Title: Human cultured cells: anti-GFP pull-down of cytoplasm-targeted α-synuclein double mutant-EGFP versus EGFP alone, 3 days after preformed fibril treatment

Human cultured cells expressing an EGFP-tagged α-synuclein double mutant carrying a nuclear export signal, which holds it in the cytoplasm, were treated with preformed α-synuclein fibrils to seed aggregation. Three days later, soluble lysates were immunoprecipitated with anti-GFP beads, and the co-purifying proteins were compared with those from cells expressing EGFP with the same export signal. α-Synuclein is an aggregation-prone neuronal protein whose amyloid deposits mark Parkinson's disease, and it also binds RNA and RNA-binding proteins in cytosolic granules.

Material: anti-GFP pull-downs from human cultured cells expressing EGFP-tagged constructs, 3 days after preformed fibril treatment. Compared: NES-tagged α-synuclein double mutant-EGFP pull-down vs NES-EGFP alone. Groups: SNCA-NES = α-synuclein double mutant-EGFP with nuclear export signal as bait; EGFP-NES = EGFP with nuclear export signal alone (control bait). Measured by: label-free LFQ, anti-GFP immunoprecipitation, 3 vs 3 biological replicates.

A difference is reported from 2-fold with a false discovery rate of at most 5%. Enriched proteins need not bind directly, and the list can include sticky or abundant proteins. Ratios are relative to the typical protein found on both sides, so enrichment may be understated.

Of 144 proteins tested, 1 was enriched.

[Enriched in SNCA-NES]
Gene name	Protein name	Fold change	Replicates agreeing	q
SNCA	Alpha-synuclein	69×	3/3	0.004

α-Synuclein itself, the bait, is strongly enriched over the EGFP-only control, which confirms that the tagged construct was captured.